== Mus musculus Nop10 – H/ACA ribonucleoprotein complex subunit 3 ==

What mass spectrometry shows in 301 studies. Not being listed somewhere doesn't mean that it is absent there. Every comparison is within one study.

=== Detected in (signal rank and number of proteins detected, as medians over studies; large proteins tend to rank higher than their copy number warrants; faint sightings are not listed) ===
• NCU10K cells — no. 68 of 3600 (1 study)
• small cell lung cancer cells — no. 510 of 5700 (1 study)
• J774A.1 cells — no. 1000 of 5900 (1 study)
• MEF cells — no. 970 of 5100 (1 study)
• GT1-7 cells — no. 900 of 4200 (1 study)
• E0771 cells — no. 1100 of 6000 (1 study)
• spleen — no. 1300 of 8100 (7 studies, 770 to 4300)
• kidney medullary cells — no. 990 of 4200 (1 study)
• thymus — no. 1400 of 7900 (2 studies, 1200 to 1500)
• pluripotent stem cells — no. 1300 of 7000 (1 study)
• CD8+ T cells — no. 1200 of 6500 (15 studies, middle half 920 to 1500)
• CGR8 cells — no. 1200 of 6000 (1 study)
• spinal cord stem cell cultures — no. 1400 of 7700 (1 study)
• mIMCD-3 cells — no. 1100 of 5100 (2 studies, 980 to 1300)
• head — no. 1200 of 5800 (1 study)
• activated B cells — no. 1400 of 7800 (2 studies, 940 to 1900)
• embryonic stem cells — no. 1200 of 4900 (21 studies, middle half 920 to 1600)
• preCFU-E bone marrow progenitors — no. 1100 of 4400 (1 study)
• marginal zone B cells — no. 1200 of 4900 (1 study)
• splenic marginal zone B cells — no. 1200 of 4900 (1 study)
• pancreatic cancer cells — no. 1500 of 7100 (1 study)
• BV-2 cells — no. 1400 of 6000 (3 studies, 1100 to 1700)
• peritoneal macrophages — no. 1500 of 6800 (1 study)
• BMA3.1A7 cells — no. 1300 of 5500 (1 study)
• immortalized bone marrow-derived macrophages — no. 1200 of 4400 (5 studies, 870 to 2400)
• blood progenitor cells — no. 1700 of 8300 (1 study)
• RIL-175 cells — no. 820 of 1900 (1 study)
• CD4+ T cells — no. 1600 of 7100 (7 studies, 340 to 2400)
• ovary — no. 1700 of 7900 (1 study)
• naive CD8+ T cells — no. 1400 of 4700 (2 studies, 1100 to 1700)
• microglia — no. 1600 of 6700 (6 studies, 580 to 4000)
• muscle stem cells — no. 1600 of 5900 (2 studies, 1200 to 1900)
• IMG microglial cells — no. 1800 of 7700 (2 studies, 1600 to 2000)
• leukemia stem cells — no. 1600 of 6100 (2 studies, 950 to 2300)
• hematopoietic progenitor cells — no. 1700 of 6600 (1 study)
• glomerulus — no. 1800 of 7400 (2 studies, 580 to 3100)
• liver-recruited macrophages — no. 1500 of 4600 (1 study)
• intestinal epithelial cells — no. 1800 of 7300 (1 study)
• Th17 cells — no. 1700 of 6000 (1 study)
• natural killer cells — no. 1500 of 4600 (2 studies, 640 to 2300)
• naive CD4+ T cells — no. 1200 of 3100 (1 study)
• Hepa 1-6 cells — no. 1800 of 6100 (2 studies, 1500 to 2000)
• primary myoblasts — no. 1600 of 5000 (2 studies, 1400 to 1800)
• spleen T cells — no. 1300 of 3300 (1 study)
• embryo — no. 1700 of 5700 (1 study)
• preMegE bone marrow progenitors — no. 1500 of 4200 (1 study)
• Y1 cells — no. 1400 of 3400 (1 study)
• embryonic fibroblasts — no. 1900 of 6400 (21 studies, middle half 1600 to 2700)
• AML12 cells — no. 1500 of 4100 (3 studies, 1300 to 2400)
• posterior presomitic mesoderm — no. 2100 of 7400 (1 study)
• bone marrow monocytes — no. 1600 of 4100 (1 study)
• LM3 cells — no. 1900 of 5800 (1 study)
• spleen B cells — no. 2000 of 5900 (2 studies, 1800 to 2200)
• somites — no. 2200 of 7500 (1 study)
• Th2 cells — no. 2200 of 7200 (2 studies, 2100 to 2300)
• T cells — no. 2100 of 6100 (3 studies, 1100 to 2700)
• Neuro-2a cells — no. 1900 of 5200 (4 studies, 830 to 2200)
• mammary tumor cells — no. 1400 of 2800 (2 studies, 980 to 1800)
• anterior presomitic mesoderm — no. 2300 of 7500 (1 study)
• NIH-3T3 cells — no. 2000 of 5700 (5 studies, 1500 to 4400)
• gastruloids — no. 2000 of 5000 (1 study)
• bone marrow inflammatory monocytes — no. 2300 of 6700 (1 study)
• osteoclasts — no. 1600 of 3400 (1 study)
• intestinal organoids — no. 2100 of 5300 (2 studies, 2000 to 2100)
• immortalized macrophages — no. 1200 of 1900 (1 study)
• cancer-associated fibroblasts — no. 2100 of 5500 (1 study)
• mast cells — no. 2300 of 6600 (1 study)
• blastocyst — no. 2100 of 5200 (2 studies, 1500 to 2700)
• splenic red pulp macrophages — no. 2300 of 6400 (1 study)
• muscle satellite cells — no. 1500 of 2700 (1 study)
• lymph node T cells — no. 2500 of 7000 (1 study)
• hepatoma cells — no. 2800 of 8600 (1 study)
• Pfa1 cells — no. 1900 of 4100 (1 study)
• cytotoxic T cells — no. 2600 of 6600 (5 studies, 2300 to 4300)
• peritoneal exudate cells — no. 2200 of 4700 (1 study)
• spermatogonia — no. 2400 of 5900 (2 studies, 2100 to 2700)
• cerebellum — no. 2500 of 6000 (3 studies, 2100 to 3800)
• spermatocytes — no. 2700 of 7000 (1 study)
• cardiac outflow tract — no. 2500 of 6200 (1 study)
• pancreas — no. 2800 of 7400 (2 studies, 2100 to 3600)
• astrocytes — no. 2800 of 6800 (2 studies, 1300 to 4400)
• cortical neurons — no. 2500 of 5400 (3 studies, 2400 to 3300)
• Hoxb8-derived macrophages — no. 2500 of 5100 (2 studies, 2000 to 2900)
• neocortex — no. 2500 of 5100 (1 study)
• LLC cells — no. 2600 of 5500 (1 study)
• Ba/F3 cells — no. 2600 of 5300 (2 studies, 2300 to 2800)
• neural stem cells — no. 2200 of 4000 (3 studies, 1600 to 4400)
• retinal progenitor cells — no. 2400 of 4700 (1 study)
• CLU177 cells — no. 2300 of 4100 (1 study)
• blood myeloid cells — no. 2800 of 6000 (1 study)
• B cells — no. 3000 of 6800 (2 studies, 780 to 5200)
• small intestine epithelium — no. 2400 of 4200 (2 studies)
• lung neutrophils — no. 2300 of 3800 (1 study)
• intestine — no. 3400 of 8000 (1 study)
• bone marrow pro/pre-B cells — no. 2500 of 4200 (1 study)
• bEnd.3 cells — no. 2900 of 5600 (1 study)
• hepatocytes — no. 2200 of 3300 (3 studies, 880 to 2700)
• brown adipose tissue — no. 3000 of 6100 (3 studies, 2500 to 3300)
• γδT17 cells — no. 3000 of 6100 (1 study)
• activated splenocytes — no. 2800 of 5000 (1 study)
• RAW264.7 cells — no. 2900 of 5300 (3 studies, 1500 to 3100)
• kidney tubules — no. 3100 of 6100 (2 studies, 2800 to 3400)
• reprogrammed hepatocytes — no. 2500 of 3800 (1 study)
• pancreatic epithelial cells — no. 2900 of 5400 (1 study)
• fibroblasts — no. 3200 of 6400 (2 studies, 1700 to 4700)
• macrophages — no. 3000 of 5500 (2 studies)
• gastric epithelial cells — no. 2700 of 4400 (1 study)
• lung tumor — no. 3100 of 5500 (1 study)
• intestinal crypts — no. 2600 of 4100 (1 study)
• liver — no. 3200 of 5800 (33 studies, middle half 2300 to 3700)
• aorta — no. 2900 of 4800 (1 study)
• kidney — no. 3600 of 7400 (5 studies, 3100 to 4700)
• lung — no. 3700 of 7300 (6 studies, 1800 to 5500)
• skin fibroblasts — no. 3200 of 5400 (1 study)
• pancreatic islets — no. 3800 of 7200 (2 studies, 3000 to 4500)
• skeletal muscle — no. 3500 of 6100 (2 studies, 2200 to 4800)
• retina — no. 3100 of 4800 (5 studies, 990 to 4000)
• heart — no. 3300 of 5500 (3 studies, 1800 to 4100)
• peritoneal mast cells — no. 3100 of 4700 (1 study)
• lung adenocarcinoma cells — no. 3400 of 5500 (1 study)
• spinal cord macrophages — no. 4100 of 8400 (1 study)
• hippocampus — no. 3800 of 6500 (5 studies, 3100 to 4500)
• MII oocytes — no. 3400 of 5200 (2 studies)
• preosteoclasts — no. 3500 of 5600 (1 study)
• calvarial osteoblasts — no. 3300 of 4800 (1 study)
• MIN6 cells — no. 4300 of 8300 (1 study)
• round spermatids — no. 4000 of 7000 (1 study)
• stomach — no. 4300 of 8000 (2 studies, 3900 to 4800)
• cerebral cortex — no. 4100 of 7100 (2 studies, 3300 to 4900)
• epididymal white adipose tissue — no. 4000 of 6700 (2 studies, 3400 to 4700)
• subcutaneous adipose tissue — no. 4600 of 8700 (1 study)
• testis — no. 4400 of 7800 (2 studies, 4300 to 4500)
• visceral adipose tissue — no. 4700 of 8700 (1 study)
• colon — no. 4900 of 9400 (2 studies, 4500 to 5200)
• MutuDC cells — no. 4000 of 6400 (1 study)
• B16 cells — no. 3800 of 5600 (1 study)
• brain endothelial cells — no. 4000 of 6400 (2 studies, 3100 to 5000)
• adipose tissue — no. 4200 of 6500 (1 study)
• AML cells — no. 3900 of 5600 (1 study)
• bone marrow-derived macrophages — no. 4200 of 6400 (4 studies, 2800 to 5200)
• small intestine — no. 4500 of 6900 (1 study)
• colon epithelial cells — no. 4600 of 6800 (1 study)
• brain — no. 4800 of 7200 (4 studies, 3000 to 4900)
• primary neurons — no. 6300 of 9200 (1 study)

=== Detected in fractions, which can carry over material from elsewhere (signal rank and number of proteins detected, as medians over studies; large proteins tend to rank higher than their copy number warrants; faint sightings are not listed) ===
• Neuro-2a cells, insoluble fraction — no. 63 of 800 (1 study)
• pluripotent stem cells, chromatin — no. 400 of 5600 (1 study)
• liver, pericentric heterochromatin — no. 450 of 2100 (1 study)
• embryonic stem cells, acid-extracted histones — no. 340 of 1200 (1 study)
• embryonic stem cells, nuclear extract — no. 640 of 3800 (1 study)
• mesothelial cells, membranes — no. 710 of 3700 (1 study)
• embryonic stem cells, nucleus — no. 770 of 4200 (3 studies, 280 to 820)
• embryonic stem cells, chromatin — no. 890 of 5400 (2 studies, 550 to 1200)
• hepatic stellate cells, membranes — no. 760 of 3900 (1 study)
• liver, nucleus — no. 660 of 2800 (1 study)
• stem cells, chromatin — no. 940 of 4300 (1 study)
• brain, pericentric heterochromatin — no. 840 of 2800 (1 study)
• bone marrow, cytoplasm — no. 1400 of 7300 (1 study)
• bone marrow, membranes — no. 1500 of 8500 (1 study)

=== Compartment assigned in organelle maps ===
• nucleus — liver

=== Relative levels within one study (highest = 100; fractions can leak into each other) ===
• blastocyst 100, morula 50, 8-cell embryo 42, 4-cell embryo 31, down to late 1-cell embryo 22
• liver pericentric heterochromatin 100, liver nucleus 70, brain pericentric heterochromatin 27, brain nucleus 17
• microglia 100, BV-2 cells 36
• fractions of neural stem cells: nucleus 100, whole 21, cytosol 20

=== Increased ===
• whole aorta of Srf-floxed mice treated with tamoxifen; smooth muscle Srf knockout vs Cre-negative control: 1.9-fold (n=6)
• primary CD4+ T cells from mice transduced with an empty vector; CD3/CD28 activation for 24 h vs non-stimulated, empty vector: 1.6-fold (n=4)
• primary CD4+ T cells from mice transduced with an empty vector; CD3/CD28 activation for 48 h vs non-stimulated, empty vector: 1.6-fold (n=4)
• mouse embryonic fibroblasts and early iPSC colonies during reprogramming with Yamanaka factors; CYLD-deficient vs wild-type, day 4 of reprogramming: 1.8-fold (n=3)
• mouse embryonic stem cell-derived gastruloids; 96 h vs 0 h: 1.5-fold (n=3)
• immortalized mouse macrophages (wild type); LPS (24 h) vs untreated: 1.9-fold (n=3)
• CD11b-positive microglia isolated from cerebrum of mice; APP NL-G-F knock-in vs wild type, 12 months old: 1.6-fold (n=3)
• NIH3T3 mouse fibroblast stable clones expressing human Erk1; Erk1 R84H vs wild-type Erk1, day 3: 1.8-fold (n=3)

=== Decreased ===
• splenic follicular B cells from mice, sorted and activated in culture with anti-IgM and IL-4 for 24 h; Myc knockout vs control: 1.6-fold (n=3)
• primary B cells from mouse lymph nodes, activated in culture; LPS + IL-4 stimulation vs naive: 2.9-fold (n=3)
• primary B cells from mouse lymph nodes; activated vs naive: 2.5-fold (n=3)
• CD19+ B cells sorted from lymph nodes of adult C57BL/6 mice; LPS and IL-4 (24 h) vs naive: 1.7-fold (n=3)
• B cells purified from lymph nodes of adult C57BL/6 mice; anti-CD40 (40 h) vs naive: 1.7-fold (n=3)
• B cells purified from lymph nodes of adult C57BL/6 mice; anti-IgM (40 h) vs naive: 1.8-fold (n=3)
• B cells purified from lymph nodes of adult C57BL/6 mice; anti-IgM + anti-CD40 (40 h) vs naive: 1.9-fold (n=3)
• B cells purified from lymph nodes of adult C57BL/6 mice; anti-IgM + anti-CD40 + IL-4 (40 h) vs naive: 1.6-fold (n=3)
• mouse E14Tg2a embryonic stem cells; epiblast-like stem cells (72 h) vs 2iL ground state: 1.6-fold (n=3)
• medium conditioned for 24 h by gonadal white adipose tissue adipocytes from high-fat-diet-fed mice; medium from Atg7 knockout adipocytes vs medium from wild type adipocytes, both on high-fat diet: 1.6-fold (n=4)
• immortalized bone-marrow-derived macrophages from mice; Pam3CSK4 priming then transfected Kdo2-lipid A vs untreated: 1.7-fold (n=3)
• immortalized bone-marrow-derived macrophages from mice; Pam3CSK4 priming then transfected lipid IVa vs untreated: 1.7-fold (n=3)
• mini-gut organoids grown from mouse Lgr5+ intestinal stem cells in Matrigel; differentiated enterocyte-like state (Wnt inhibition with IWP-2) vs crypt-like state (Wnt stimulation with CHIR99021): 2.3-fold (n=3)
• mini-gut organoids grown in Matrigel from mouse Lgr5+ intestinal stem cells; differentiated (Wnt inhibition, IWP-2) vs crypt-like (Wnt stimulation, CHIR99021): 2.4-fold (n=3)
• kidney of C57BL/6J mice; 4 weeks vs 1 week of age: 1.6-fold (n=10)
• liver of male C57BL/6 mice; CCl4 vs olive oil control: 1.4-fold (n=3)
• liver of male C57BL/6J mice; cold (5 °C) vs thermoneutral (30 °C), 3 weeks: 2.3-fold (n=8)
• quiescent primary lung fibroblasts from mice, grown to confluence in culture; 32 °C vs 37 °C, both in 350 mOsm/l medium: 1.5-fold (n=2)
• cultured primary mouse mast cells; IgE and IL-33 vs untreated: 1.6-fold (n=4)
• cultured primary mouse mast cells; IL-4 and IL-33 vs untreated: 2.5-fold (n=4)
• oocytes isolated from mouse ovaries; postnatal day 5 vs day 2: 2.2-fold (n=6)
• pancreatic islets of female mice; beta-cell Vps41 knockout vs floxed control: 1.6-fold (n=3)

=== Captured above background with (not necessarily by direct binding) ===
• anti-FLAG pull-downs from nuclear extracts of mouse E14 embryonic stem cells; Mta3-FLAG pull-down vs untagged control pull-down, both after Mbd3 deletion: quantified only in Mta3 bait Mbd3 deleted (n=3, technical repeats)
• anti-FLAG pull-downs from Eif4a2-knockout mouse embryonic stem cells; FLAG-Eif4a2 isoform 1 pull-down vs empty FLAG vector: quantified only in Eif4a2 iso1 (n=3)

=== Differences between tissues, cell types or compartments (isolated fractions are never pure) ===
• Mus musculus; cerebellum vs frontal cortex: 1.6-fold higher (n=8)
• Mus musculus nuclear extract; lung vs liver, ZT7: 3.3-fold lower (n=3)
• Mus musculus nuclear extract; lung vs liver, ZT10: 1.8-fold lower (n=3)
• mouse neural stem cells; nucleus vs whole cell input: 4.6-fold higher (n=4)
• mouse neural stem cells; nucleus vs cytosol: 4.5-fold higher (n=4)
• Mus musculus; pDC vs cDC1: 3.9-fold lower (n=4)
• Mus musculus; preCFU-E vs preMegE, both wild type: 1.5-fold higher (n=3)